**SPAC4A8.02c UPF0047 protein C4A8.02c, Schizosaccharomyces pombe [O14155]**

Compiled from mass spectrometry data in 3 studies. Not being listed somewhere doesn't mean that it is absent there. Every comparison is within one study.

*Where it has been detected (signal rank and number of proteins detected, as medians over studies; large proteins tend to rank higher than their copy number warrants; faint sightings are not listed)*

cultured cells | #1400 of 3600 (1 study)

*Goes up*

phosphate-free medium for 8 h vs before starvation — Schizosaccharomyces pombe whole-cell lysates — 1.6-fold
phosphate-free medium for 12 h vs before starvation — Schizosaccharomyces pombe whole-cell lysates — 1.9-fold
phosphate-free medium for 24 h vs before starvation — Schizosaccharomyces pombe whole-cell lysates — 2.2-fold
phosphate starvation for 12 h vs phosphate-replete medium — culture medium of Schizosaccharomyces pombe cells grown in defined synthetic medium for 12 h — 1.6-fold (n=3)